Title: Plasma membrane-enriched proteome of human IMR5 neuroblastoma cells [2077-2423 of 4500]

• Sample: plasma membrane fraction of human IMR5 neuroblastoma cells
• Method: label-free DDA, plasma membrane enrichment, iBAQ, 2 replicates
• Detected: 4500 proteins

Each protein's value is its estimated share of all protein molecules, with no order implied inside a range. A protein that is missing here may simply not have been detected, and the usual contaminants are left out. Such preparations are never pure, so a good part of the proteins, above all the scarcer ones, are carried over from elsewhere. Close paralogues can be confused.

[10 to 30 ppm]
• ABCA3, Phospholipid-transporting ATPase ABCA3: annotated in: endosome and multivesicular body membrane
• ABCF2, ATP-binding cassette sub-family F member 2
• ABHD16A, Phosphatidylserine lipase ABHD16A: annotated in: membrane
• ABHD17A, Alpha/beta hydrolase domain-containing protein 17A: annotated in: cell membrane and endosome membrane
• ACAA2, 3-ketoacyl-CoA thiolase, mitochondrial: annotated in: mitochondrion
• ACACA, Acetyl-CoA carboxylase 1: annotated in: cytoplasm and cytosol
• ACTL6A, Actin-like protein 6A: annotated in: nucleus
• ACTN1, Alpha-actinin-1: annotated in: cytoplasm and cytoskeleton
• ACTR10, Actin-related protein 10: annotated in: cytoplasm and cytoskeleton
• ADAR, Double-stranded RNA-specific adenosine deaminase: annotated in: cytoplasm and nucleus
• ADCY3, Adenylate cyclase type 3: annotated in: cell membrane and cytoplasm
• ADD2, Beta-adducin: annotated in: cytoplasm and cytoskeleton
• ADD3, Gamma-adducin: annotated in: cytoplasm and cytoskeleton
• ADRA2A, Alpha-2A adrenergic receptor: annotated in: cell membrane
• ADRM1, Proteasomal ubiquitin receptor ADRM1: annotated in: cytoplasm and nucleus
• AGAP3, Arf-GAP with GTPase, ANK repeat and PH domain-containing protein 3: annotated in: cytoplasm
• AK1, Adenylate kinase isoenzyme 1: annotated in: cytoplasm
• ALDH2, Aldehyde dehydrogenase, mitochondrial: annotated in: mitochondrion
• ALG10/ALG10B, Dol-P-Glc:Glc(2)Man(9)GlcNAc(2)-PP-Dol alpha-1,2-glucosyltransferase: annotated in: endoplasmic reticulum
• ALG12, Dol-P-Man:Man(7)GlcNAc(2)-PP-Dol alpha-1,6-mannosyltransferase: annotated in: endoplasmic reticulum
• ALG3, Dol-P-Man:Man(5)GlcNAc(2)-PP-Dol alpha-1,3-mannosyltransferase: annotated in: endoplasmic reticulum
• ALG9, Alpha-1,2-mannosyltransferase ALG9: annotated in: endoplasmic reticulum
• ANAPC2, Anaphase-promoting complex subunit 2
• AP3M1, AP-3 complex subunit mu-1: annotated in: Golgi and cytoplasmic vesicle membrane
• AP3S1, AP-3 complex subunit sigma-1: annotated in: Golgi and cytoplasmic vesicle membrane
• ARCN1, Coatomer subunit delta: annotated in: cytoplasm and Golgi
• ARFGAP1, ADP-ribosylation factor GTPase-activating protein 1: annotated in: cytoplasm and Golgi
• ARHGEF7, Rho guanine nucleotide exchange factor 7: annotated in: cell junction and focal adhesion
• ARL2, ADP-ribosylation factor-like protein 2: annotated in: mitochondrion and cytoplasm
• ARMCX3, Armadillo repeat-containing X-linked protein 3: annotated in: mitochondrion and cytoplasm
• ASPHD1, Aspartate beta-hydroxylase domain-containing protein 1: annotated in: membrane
• ATP1A2, Sodium/potassium-transporting ATPase subunit alpha-2: annotated in: membrane and cell membrane
• B4GALNT1, Beta-1,4 N-acetylgalactosaminyltransferase 1: annotated in: Golgi
• B4GALT1, Beta-1,4-galactosyltransferase 1: annotated in: Golgi and cell membrane
• B4GALT4, Beta-1,4-galactosyltransferase 4: annotated in: Golgi and secreted
• BCAS2, Pre-mRNA-splicing factor SPF27: annotated in: nucleus and nucleolus
• BCCIP, BRCA2 and CDKN1A-interacting protein: annotated in: nucleus and cytoplasm
• BID, BH3-interacting domain death agonist: annotated in: cytoplasm and mitochondrion
• BORCS5, BLOC-1-related complex subunit 5: annotated in: lysosome
• BORCS8, BLOC-1-related complex subunit 8: annotated in: lysosome
• CAB39, Calcium-binding protein 39: annotated in: cytoplasm
• CABLES2, CDK5 and ABL1 enzyme substrate 2
• CAMK2G, Calcium/calmodulin-dependent protein kinase type II subunit gamma: annotated in: sarcoplasmic reticulum membrane
• CAPRIN1, Caprin-1: annotated in: cytoplasm and cytoplasmic ribonucleoprotein granule
• CAT, Catalase: annotated in: peroxisome
• CBX1, Chromobox protein homolog 1: annotated in: nucleus
• CCDC50, Coiled-coil domain-containing protein 50: annotated in: cytoplasm
• CD46, Membrane cofactor protein: annotated in: cytoplasmic vesicle and secretory vesicle
• CDC42EP4, Cdc42 effector protein 4: annotated in: endomembrane system and cytoplasm
• CERS1, Ceramide synthase 1: annotated in: endoplasmic reticulum
• CHST14, Carbohydrate sulfotransferase 14: annotated in: Golgi
• CLASP1, CLIP-associating protein 1: annotated in: cytoplasm and cytoskeleton
• CLASP2, CLIP-associating protein 2: annotated in: cytoplasm and cytoskeleton
• CLCN2, Chloride channel protein 2: annotated in: cell membrane and basolateral cell membrane
• CLCN4, H(+)/Cl(-) exchange transporter 4: annotated in: early endosome membrane and late endosome membrane
• CLSTN3, Calsyntenin-3: annotated in: postsynaptic cell membrane and endoplasmic reticulum
• CNPY4, Protein canopy homolog 4: annotated in: secreted
• COPG2, Coatomer subunit gamma-2: annotated in: cytoplasm and cytosol
• COPS4, COP9 signalosome complex subunit 4: annotated in: cytoplasm and nucleus
• COX11, Cytochrome c oxidase assembly protein COX11, mitochondrial: annotated in: mitochondrion
• COX7C, Cytochrome c oxidase subunit 7C, mitochondrial: annotated in: mitochondrion
• CRELD2, Protein disulfide isomerase CRELD2: annotated in: endoplasmic reticulum
• CRKL, Crk-like protein
• CRTAP, Cartilage-associated protein: annotated in: secreted and extracellular space
• CTSL, Procathepsin L: annotated in: lysosome and apical cell membrane
• CUL3, Cullin-3: annotated in: nucleus and Golgi
• DAB1, Disabled homolog 1: annotated in: cytoplasm
• DCBLD2, Discoidin, CUB and LCCL domain-containing protein 2: annotated in: membrane
• DDT/DDTL, D-dopachrome decarboxylase: annotated in: cytoplasm
• DDX18, ATP-dependent RNA helicase DDX18: annotated in: nucleus and nucleolus
• DENR, Density-regulated protein: annotated in: cytoplasm
• DGKE, Diacylglycerol kinase epsilon: annotated in: membrane and cytoplasm
• DHFR, Dihydrofolate reductase: annotated in: mitochondrion and cytoplasm
• DHRS1, Dehydrogenase/reductase SDR family member 1: annotated in: endoplasmic reticulum
• DIMT1, Dimethyladenosine transferase: annotated in: nucleus and nucleoplasm
• DMAC1, Distal membrane-arm assembly complex protein 1: annotated in: mitochondrion
• DNAJB1, DnaJ homolog subfamily B member 1: annotated in: cytoplasm and nucleus
• DNM2, Dynamin-2: annotated in: cytoplasm and cytoskeleton
• DTNB, Dystrobrevin beta: annotated in: cytoplasm and postsynaptic density
• EEF1E1, Eukaryotic translation elongation factor 1 epsilon-1: annotated in: cytoplasm and cytosol
• EFNB3, Ephrin-B3: annotated in: membrane
• EIF2B4, Translation initiation factor eIF2B subunit delta: annotated in: cytoplasm and cytosol
• EIF2S2, Eukaryotic translation initiation factor 2 subunit 2: annotated in: cytoplasm and cytosol
• EIF4B, Eukaryotic translation initiation factor 4B
• EIF4G2, Eukaryotic translation initiation factor 4 gamma 2
• ELAVL4, ELAV-like protein 4: annotated in: cytoplasm and perikaryon
• ENPP1, Ectonucleotide pyrophosphatase/phosphodiesterase family member 1: annotated in: cell membrane and basolateral cell membrane
• EPHA2, Ephrin type-A receptor 2: annotated in: cell membrane and cell projection
• EPHA7, Ephrin type-A receptor 7: annotated in: cell membrane
• ERBIN, Erbin: annotated in: cell junction and hemidesmosome
• ERLEC1, Endoplasmic reticulum lectin 1: annotated in: endoplasmic reticulum
• ETF1, Eukaryotic peptide chain release factor subunit 1: annotated in: cytoplasm
• EXOC4, Exocyst complex component 4: annotated in: midbody and midbody ring
• FBLN1, Fibulin-1: annotated in: secreted and extracellular space
• FLNB, Filamin-B: annotated in: cytoplasm and cell cortex
• FTSJ3, pre-rRNA 2'-O-ribose RNA methyltransferase FTSJ3: annotated in: nucleus and nucleolus
• GABRA3, Gamma-aminobutyric acid receptor subunit alpha-3: annotated in: postsynaptic cell membrane and cell membrane
• GALNT11, Polypeptide N-acetylgalactosaminyltransferase 11: annotated in: Golgi
• GALNT13, Polypeptide N-acetylgalactosaminyltransferase 13: annotated in: Golgi
• GCN1, Stalled ribosome sensor GCN1: annotated in: cytoplasm
• GGCT, Gamma-glutamylcyclotransferase
• GGCX, Vitamin K-dependent gamma-carboxylase: annotated in: endoplasmic reticulum
• GIT1, ARF GTPase-activating protein GIT1: annotated in: cytoplasm and synapse
• GJC1, Gap junction gamma-1 protein: annotated in: cell membrane and cell junction
• GLOD4, Glyoxalase domain-containing protein 4: annotated in: mitochondrion
• GOLPH3, Golgi phosphoprotein 3: annotated in: Golgi and mitochondrion
• GPS1, COP9 signalosome complex subunit 1: annotated in: cytoplasm and nucleus
• GRID1, Glutamate receptor ionotropic, delta-1: annotated in: postsynaptic cell membrane
• GSK3B, Glycogen synthase kinase-3 beta: annotated in: cytoplasm and nucleus
• GTPBP4, GTP-binding protein 4: annotated in: nucleus and nucleolus
• GULP1, PTB domain-containing engulfment adapter protein 1: annotated in: cytoplasm
• HARS1, Histidine--tRNA ligase, cytoplasmic: annotated in: cytoplasm
• HAT1, Histone acetyltransferase type B catalytic subunit: annotated in: nucleus and mitochondrion
• HDHD5, Haloacid dehalogenase-like hydrolase domain-containing 5
• HIKESHI, Protein Hikeshi: annotated in: cytoplasm and cytosol
• HMGN1, Non-histone chromosomal protein HMG-14: annotated in: nucleus and cytoplasm
• HMOX1, Heme oxygenase 1: annotated in: endoplasmic reticulum
• HNRNPH3, Heterogeneous nuclear ribonucleoprotein H3: annotated in: nucleus
• HNRNPUL2, Heterogeneous nuclear ribonucleoprotein U-like protein 2: annotated in: nucleus
• HUWE1, E3 ubiquitin-protein ligase HUWE1: annotated in: cytoplasm and nucleus
• IGFBPL1, Insulin-like growth factor-binding protein-like 1: annotated in: secreted
• IGSF8, Immunoglobulin superfamily member 8: annotated in: cell membrane
• IKBIP, Inhibitor of nuclear factor kappa-B kinase-interacting protein: annotated in: endoplasmic reticulum
• IMPA1, Inositol monophosphatase 1: annotated in: cytoplasm
• INHBE, Inhibin beta E chain: annotated in: secreted
• ITFG1, T-cell immunomodulatory protein: annotated in: secreted and membrane
• JPH1, Junctophilin-1: annotated in: cell membrane and endoplasmic reticulum
• KCT2, Keratinocyte-associated transmembrane protein 2: annotated in: membrane
• KIF1A, Kinesin-like protein KIF1A: annotated in: cytoplasm and cytoskeleton
• KIF26B, Kinesin-like protein KIF26B: annotated in: cytoplasm and cytoskeleton
• KIF5C, Kinesin heavy chain isoform 5C: annotated in: cytoplasm and cytoskeleton
• KLC1, Kinesin light chain 1: annotated in: cell projection and growth cone
• LACTB, Serine beta-lactamase-like protein LACTB, mitochondrial: annotated in: mitochondrion
• LAMC1, Laminin subunit gamma-1: annotated in: secreted and extracellular space
• LARP1, La-related protein 1: annotated in: cytoplasm and cytoplasmic granule
• LLGL1, Lethal(2) giant larvae protein homolog 1: annotated in: early endosome membrane and Golgi
• LMF2, Lipase maturation factor 2: annotated in: endoplasmic reticulum
• LRRC47, Leucine-rich repeat-containing protein 47
• LSM8, U6 snRNA-associated Sm-like protein LSm8: annotated in: nucleus
• LYAR, Cell growth-regulating nucleolar protein: annotated in: nucleus and nucleolus
• MACF1, Microtubule-actin cross-linking factor 1, isoforms 1/2/3/4/5: annotated in: cytoplasm and cytoskeleton
• MAD2L1, Mitotic spindle assembly checkpoint protein MAD2A: annotated in: nucleus and chromosome
• MAIP1, m-AAA protease-interacting protein 1, mitochondrial: annotated in: mitochondrion
• MAN2B1, Lysosomal alpha-mannosidase: annotated in: lysosome
• MAP7D1, MAP7 domain-containing protein 1: annotated in: cytoplasm and cytoskeleton
• MBOAT2, Membrane-bound glycerophospholipid O-acyltransferase 2: annotated in: endoplasmic reticulum
• MCC, Colorectal mutant cancer protein: annotated in: cell membrane and cell projection
• MCTS1, Malignant T-cell-amplified sequence 1: annotated in: cytoplasm
• ME2, NAD-dependent malic enzyme, mitochondrial: annotated in: mitochondrion
• MFSD8, Major facilitator superfamily domain-containing protein 8: annotated in: endosome membrane and lysosome
• MITD1, MIT domain-containing protein 1: annotated in: late endosome membrane and midbody
• MMP15, Matrix metalloproteinase-15: annotated in: membrane
• MOSPD2, Motile sperm domain-containing protein 2: annotated in: endoplasmic reticulum
• MPC1, Mitochondrial pyruvate carrier 1: annotated in: mitochondrion
• MRPL1, Large ribosomal subunit protein uL1m: annotated in: mitochondrion
• MRPL21, Large ribosomal subunit protein bL21m: annotated in: mitochondrion
• MRPL23, Large ribosomal subunit protein uL23m: annotated in: mitochondrion
• MRPL3, Large ribosomal subunit protein uL3m: annotated in: mitochondrion
• MRPL45, Large ribosomal subunit protein mL45: annotated in: mitochondrion
• MRPL46, Large ribosomal subunit protein mL46: annotated in: mitochondrion
• MRPL48, Large ribosomal subunit protein mL48: annotated in: mitochondrion
• MRPL54, Large ribosomal subunit protein mL54: annotated in: mitochondrion
• MRPL55, Large ribosomal subunit protein mL55: annotated in: mitochondrion
• MRPS17, Small ribosomal subunit protein uS17m: annotated in: mitochondrion
• MRPS25, Small ribosomal subunit protein mS25: annotated in: mitochondrion
• MRPS30, Large ribosomal subunit protein mL65: annotated in: mitochondrion
• MTAP, S-methyl-5'-thioadenosine phosphorylase: annotated in: cytoplasm and nucleus
• MTFP1, Mitochondrial fission process protein 1: annotated in: mitochondrion
• MVB12B, Multivesicular body subunit 12B: annotated in: endosome and late endosome membrane
• NAA10, N-alpha-acetyltransferase 10: annotated in: cytoplasm and nucleus
• NAA15, N-alpha-acetyltransferase 15, NatA auxiliary subunit: annotated in: cytoplasm and nucleus
• NCS1, Neuronal calcium sensor 1: annotated in: Golgi and postsynaptic density
• NDUFAF1, Complex I intermediate-associated protein 30, mitochondrial: annotated in: mitochondrion
• NDUFB7, NADH dehydrogenase [ubiquinone] 1 beta subcomplex subunit 7: annotated in: mitochondrion
• NEDD4L, E3 ubiquitin-protein ligase NEDD4-like: annotated in: cytoplasm and Golgi
• NLGN2, Neuroligin-2: annotated in: cell membrane and postsynaptic cell membrane
• NPLOC4, Nuclear protein localization protein 4 homolog: annotated in: cytoplasm and cytosol
• NRDC, Nardilysin: annotated in: mitochondrion and cell projection
• NRP2, Neuropilin-2: annotated in: membrane and secreted
• NUP133, Nuclear pore complex protein Nup133: annotated in: nucleus and nuclear pore complex
• NUP160, Nuclear pore complex protein Nup160: annotated in: nucleus and nuclear pore complex
• NUP37, Nucleoporin Nup37: annotated in: chromosome and centromere
• NUP88, Nuclear pore complex protein Nup88: annotated in: nucleus and nuclear pore complex
• OSBPL1A, Oxysterol-binding protein-related protein 1: annotated in: late endosome
• P4HA2, Prolyl 4-hydroxylase subunit alpha-2: annotated in: endoplasmic reticulum
• PABPC4, Polyadenylate-binding protein 4: annotated in: cytoplasm
• PACSIN2, Protein kinase C and casein kinase substrate in neurons protein 2: annotated in: cytoplasm and cytoskeleton
• PACSIN3, Protein kinase C and casein kinase substrate in neurons protein 3: annotated in: cytoplasm and cell membrane
• PAM, Peptidyl-glycine alpha-amidating monooxygenase: annotated in: cytoplasmic vesicle and secretory vesicle membrane
• PARP16, Protein mono-ADP-ribosyltransferase PARP16: annotated in: endoplasmic reticulum
• PDLIM1, PDZ and LIM domain protein 1: annotated in: cytoplasm and cytoskeleton
• PDZD11, PDZ domain-containing protein 11: annotated in: secreted and cytoplasm
• PDZD8, PDZ domain-containing protein 8: annotated in: endoplasmic reticulum
• PEX19, Peroxisomal biogenesis factor 19: annotated in: cytoplasm and peroxisome
• PEX3, Peroxisomal biogenesis factor 3: annotated in: peroxisome
• PGM1, Phosphoglucomutase-1: annotated in: cytoplasm
• PHPT1, 14 kDa phosphohistidine phosphatase: annotated in: cytoplasm
• PI4K2B, Phosphatidylinositol 4-kinase type 2-beta: annotated in: cytoplasm and cytosol
• PIP5K1A, Phosphatidylinositol 4-phosphate 5-kinase type-1 alpha: annotated in: cell membrane and cytoplasm
• PLBD2, Putative phospholipase B-like 2: annotated in: lysosome
• PLCG1, 1-phosphatidylinositol 4,5-bisphosphate phosphodiesterase gamma-1: annotated in: cell projection and lamellipodium
• PLEKHA1, Pleckstrin homology domain-containing family A member 1: annotated in: cytoplasm and cell membrane
• PLEKHO1, Pleckstrin homology domain-containing family O member 1: annotated in: cell membrane and nucleus
• PLPPR3, Phospholipid phosphatase-related protein type 3: annotated in: membrane
• PNN, Pinin: annotated in: nucleus and cell junction
• PNPLA6, Patatin-like phospholipase domain-containing protein 6: annotated in: endoplasmic reticulum
• POLR2E, DNA-directed RNA polymerases I, II, and III subunit RPABC1: annotated in: nucleus and nucleolus
• POLR2I, DNA-directed RNA polymerase II subunit RPB9: annotated in: nucleus and nucleolus
• POMGNT2, Protein O-linked-mannose beta-1,4-N-acetylglucosaminyltransferase 2: annotated in: endoplasmic reticulum
• PPFIBP1, Liprin-beta-1: annotated in: cytoplasm and cell cortex
• PPID, Peptidyl-prolyl cis-trans isomerase D: annotated in: cytoplasm and nucleus
• PPIL1, Peptidyl-prolyl cis-trans isomerase-like 1: annotated in: nucleus
• PPM1L, Protein phosphatase 1L: annotated in: membrane
• PPP1R14B, Protein phosphatase 1 regulatory subunit 14B: annotated in: cytoplasm
• PPP1R9B, Neurabin-2: annotated in: cytoplasm and cytoskeleton
• PPP3R1, Calcineurin subunit B type 1: annotated in: cytoplasm and cytosol
• PPP5C, Serine/threonine-protein phosphatase 5: annotated in: nucleus and cytoplasm
• PPP6R3, Serine/threonine-protein phosphatase 6 regulatory subunit 3: annotated in: cytoplasm and nucleus
• PPT2, Lysosomal thioesterase PPT2: annotated in: lysosome
• PREP, Prolyl endopeptidase: annotated in: cytoplasm
• PRKAR1A, cAMP-dependent protein kinase type I-alpha regulatory subunit: annotated in: cell membrane
• PRKRA, Interferon-inducible double-stranded RNA-dependent protein kinase activator A: annotated in: cytoplasm and perinuclear region
• PRPSAP2, Phosphoribosyl pyrophosphate synthase-associated protein 2
• PSMD8, 26S proteasome non-ATPase regulatory subunit 8
• PSME2, Proteasome activator complex subunit 2
• PTMS, Parathymosin
• PTPN11, Tyrosine-protein phosphatase non-receptor type 11: annotated in: cytoplasm and nucleus
• PTPRK, Receptor-type tyrosine-protein phosphatase kappa: annotated in: cell junction and adherens junction
• PTPRS, Receptor-type tyrosine-protein phosphatase S: annotated in: cell membrane and cell projection
• RAB11FIP2, Rab11 family-interacting protein 2: annotated in: cell projection and phagocytic cup
• RAB3GAP1, Rab3 GTPase-activating protein catalytic subunit: annotated in: cytoplasm and endoplasmic reticulum
• RAB3GAP2, Rab3 GTPase-activating protein non-catalytic subunit: annotated in: cytoplasm and endoplasmic reticulum
• RABL3, Rab-like protein 3
• RANBP2, E3 SUMO-protein ligase RanBP2: annotated in: nucleus and nuclear pore complex
• RINT1, RAD50-interacting protein 1: annotated in: cytoplasm and endoplasmic reticulum
• RMDN1, Regulator of microtubule dynamics protein 1: annotated in: cytoplasm and cytoskeleton
• RNF11, RING finger protein 11: annotated in: early endosome and recycling endosome
• RNF121, E3 ubiquitin ligase RNF121: annotated in: endoplasmic reticulum
• RNF7, RING-box protein 2: annotated in: cytoplasm and nucleus
• RRBP1, Ribosome-binding protein 1: annotated in: endoplasmic reticulum
• SAFB, Scaffold attachment factor B1: annotated in: nucleus
• SAP18, Histone deacetylase complex subunit SAP18: annotated in: nucleus and cytoplasm
• SCO1, Protein SCO1 homolog, mitochondrial: annotated in: mitochondrion
• SCRN1, Secernin-1: annotated in: cytoplasm
• SEC23IP, SEC23-interacting protein: annotated in: cytoplasmic vesicle and copii-coated vesicle membrane
• SEC24B, Protein transport protein Sec24B: annotated in: cytoplasmic vesicle and copii-coated vesicle membrane
• SELENOT, Thioredoxin reductase-like selenoprotein T: annotated in: endoplasmic reticulum
• SF3A3, Splicing factor 3A subunit 3: annotated in: nucleus
• SF3B1, Splicing factor 3B subunit 1: annotated in: nucleus
• SF3B2, Splicing factor 3B subunit 2: annotated in: nucleus
• SF3B3, Splicing factor 3B subunit 3: annotated in: nucleus
• SGTA, Small glutamine-rich tetratricopeptide repeat-containing protein alpha: annotated in: cytoplasm and nucleus
• SHC1, SHC-transforming protein 1: annotated in: cytoplasm and cell junction
• SLC17A5, Sialin: annotated in: basolateral cell membrane and cytoplasmic vesicle
• SLC18B1, MFS-type transporter SLC18B1: annotated in: cytoplasmic vesicle and secretory vesicle membrane
• SLC25A15, Mitochondrial ornithine transporter 1: annotated in: mitochondrion
• SLC27A2, Long-chain fatty acid transport protein 2: annotated in: endoplasmic reticulum and peroxisome
• SLC29A4, Equilibrative nucleoside transporter 4: annotated in: cell membrane and apical cell membrane
• SLC2A13, Proton myo-inositol cotransporter: annotated in: cell membrane
• SLC35A2, UDP-galactose translocator: annotated in: endoplasmic reticulum and Golgi
• SLC35A3, UDP-N-acetylglucosamine transporter: annotated in: Golgi
• SLC35F1, Solute carrier family 35 member F1: annotated in: cytoplasmic vesicle and secretory vesicle
• SLC37A4, Glucose-6-phosphate exchanger SLC37A4: annotated in: endoplasmic reticulum
• SLC38A5, Sodium-coupled neutral amino acid transporter 5: annotated in: cell membrane
• SLC44A2, Choline transporter-like protein 2: annotated in: cell membrane and mitochondrion
• SLC5A3, Sodium/myo-inositol cotransporter: annotated in: apical cell membrane and basolateral cell membrane
• SLITRK2, SLIT and NTRK-like protein 2: annotated in: membrane and cell membrane
• SMIM13, Small integral membrane protein 13: annotated in: membrane
• SMNDC1, Survival of motor neuron-related-splicing factor 30: annotated in: nucleus and cajal body
• SNRPA, U1 small nuclear ribonucleoprotein A: annotated in: nucleus
• SNRPE, Small nuclear ribonucleoprotein E: annotated in: cytoplasm and cytosol
• SNX3, Sorting nexin-3: annotated in: early endosome and cytoplasmic vesicle
• SPPL3, Signal peptide peptidase-like 3: annotated in: endoplasmic reticulum and Golgi
• SRP19, Signal recognition particle 19 kDa protein: annotated in: cytoplasm and nucleus
• SRP54, Signal recognition particle subunit SRP54: annotated in: nucleus and cytoplasm
• SRP68, Signal recognition particle subunit SRP68: annotated in: cytoplasm and nucleus
• SRP72, Signal recognition particle subunit SRP72: annotated in: cytoplasm and endoplasmic reticulum
• SRPK1, SRSF protein kinase 1: annotated in: cytoplasm and nucleus
• SRSF6, Serine/arginine-rich splicing factor 6: annotated in: nucleus
• STAM, Signal transducing adapter molecule 1: annotated in: cytoplasm and early endosome membrane
• STARD3, StAR-related lipid transfer protein 3: annotated in: late endosome membrane
• STAT3, Signal transducer and activator of transcription 3: annotated in: cytoplasm and nucleus
• STAU1, Double-stranded RNA-binding protein Staufen homolog 1: annotated in: cytoplasm and rough endoplasmic reticulum
• STIM1, Stromal interaction molecule 1: annotated in: cell membrane and endoplasmic reticulum
• STRN4, Striatin-4: annotated in: cytoplasm
• STUB1, E3 ubiquitin-protein ligase CHIP: annotated in: cytoplasm and nucleus
• STX18, Syntaxin-18: annotated in: endoplasmic reticulum and Golgi
• SUN2, SUN domain-containing protein 2: annotated in: nucleus and endosome membrane
• SYNGR3, Synaptogyrin-3: annotated in: cytoplasmic vesicle and secretory vesicle
• TARDBP, TAR DNA-binding protein 43: annotated in: nucleus and cytoplasm
• TBCB, Tubulin-folding cofactor B: annotated in: cytoplasm and cytoskeleton
• TBCE, Tubulin-specific chaperone E: annotated in: cytoplasm and cytoskeleton
• TENM3, Teneurin-3: annotated in: cell membrane and cell projection
• TESC, Calcineurin B homologous protein 3: annotated in: nucleus and cytoplasm
• TFG, Protein TFG: annotated in: endoplasmic reticulum
• TIMM10B, Mitochondrial import inner membrane translocase subunit Tim10 B: annotated in: mitochondrion
• TIMP2, Metalloproteinase inhibitor 2: annotated in: secreted
• TM2D3, TM2 domain-containing protein 3: annotated in: membrane
• TM7SF2, Delta(14)-sterol reductase TM7SF2: annotated in: microsome membrane and endoplasmic reticulum
• TM7SF3, Transmembrane 7 superfamily member 3: annotated in: cell membrane
• TMEM126A, Transmembrane protein 126A: annotated in: mitochondrion
• TMEM132A, Transmembrane protein 132A: annotated in: Golgi and endoplasmic reticulum
• TMEM147, BOS complex subunit TMEM147: annotated in: endoplasmic reticulum and nucleus
• TMEM14C, Transmembrane protein 14C: annotated in: mitochondrion
• TMEM184A, Transmembrane protein 184A: annotated in: cell membrane and cytoplasm
• TMEM184B, Transmembrane protein 184B: annotated in: membrane
• TMEM243, Transmembrane protein 243: annotated in: membrane
• TMEM35B, Transmembrane protein 35B: annotated in: membrane
• TMEM50B, Transmembrane protein 50B: annotated in: endoplasmic reticulum and Golgi
• TMEM51, Transmembrane protein 51: annotated in: membrane
• TMEM63B, Mechanosensitive cation channel TMEM63B: annotated in: cell membrane and endoplasmic reticulum
• TMEM68, DGAT1/2-independent enzyme synthesizing storage lipids: annotated in: endoplasmic reticulum
• TOLLIP, Toll-interacting protein: annotated in: cytoplasm and endosome
• TOMM34, Mitochondrial import receptor subunit TOM34: annotated in: cytoplasm and mitochondrion
• TOP2B, DNA topoisomerase 2-beta: annotated in: nucleus and nucleolus
• TOR1B, Torsin-1B: annotated in: endoplasmic reticulum and nucleus
• TPI1, Triosephosphate isomerase: annotated in: cytoplasm
• TTLL12, Tubulin--tyrosine ligase-like protein 12: annotated in: cytoplasm and midbody
• TWF2, Twinfilin-2: annotated in: cytoplasm and cytoskeleton
• TXNDC15, Thioredoxin domain-containing protein 15: annotated in: cell projection and cilium membrane
• TYW1, S-adenosyl-L-methionine-dependent tRNA 4-demethylwyosine synthase TYW1
• UBA2, SUMO-activating enzyme subunit 2: annotated in: cytoplasm and nucleus
• UBE2C, Ubiquitin-conjugating enzyme E2 C
• UBE2D3/UBE2D2, Ubiquitin-conjugating enzyme E2 D3: annotated in: cell membrane and endosome membrane
• UBE2E2, Ubiquitin-conjugating enzyme E2 E2
• UBE2K, Ubiquitin-conjugating enzyme E2 K: annotated in: cytoplasm
• UBE2O, (E3-independent) E2 ubiquitin-conjugating enzyme: annotated in: cytoplasm and nucleus
• UBE2V1, Ubiquitin-conjugating enzyme E2 variant 1: annotated in: nucleus
• UBL4A, Ubiquitin-like protein 4A: annotated in: cytoplasm and cytosol
• UBTF, Nucleolar transcription factor 1: annotated in: nucleus and nucleolus
• UGCG, Ceramide glucosyltransferase: annotated in: Golgi
• UGT8, 2-hydroxyacylsphingosine 1-beta-galactosyltransferase: annotated in: membrane and endoplasmic reticulum
• ULBP3, UL16-binding protein 3: annotated in: cell membrane
• UNC119B, Protein unc-119 homolog B: annotated in: cell projection and cilium
• USO1, General vesicular transport factor p115: annotated in: cytoplasm and cytosol
• UTRN, Utrophin: annotated in: postsynaptic cell membrane and cytoplasm
• VMA22, Vacuolar ATPase assembly protein VMA22: annotated in: endosome and lysosome
• VPS25, Vacuolar protein-sorting-associated protein 25: annotated in: cytoplasm and endosome membrane
• VPS26B, Vacuolar protein sorting-associated protein 26B: annotated in: cytoplasm and membrane
• VPS37B, Vacuolar protein sorting-associated protein 37B: annotated in: late endosome membrane
• VPS4A, Vacuolar protein sorting-associated protein 4A: annotated in: late endosome membrane and midbody
• WASF2, Actin-binding protein WASF2: annotated in: cytoplasm and cytoskeleton
• WWOX, WW domain-containing oxidoreductase: annotated in: cytoplasm and nucleus
• XPNPEP1, Xaa-Pro aminopeptidase 1: annotated in: cytoplasm and cytosol
• YTHDF2, YTH domain-containing family protein 2: annotated in: cytoplasm and cytosol
• ZDHHC17, Palmitoyltransferase ZDHHC17: annotated in: Golgi and cytoplasmic vesicle membrane
• ZDHHC4, Palmitoyltransferase ZDHHC4: annotated in: endoplasmic reticulum and Golgi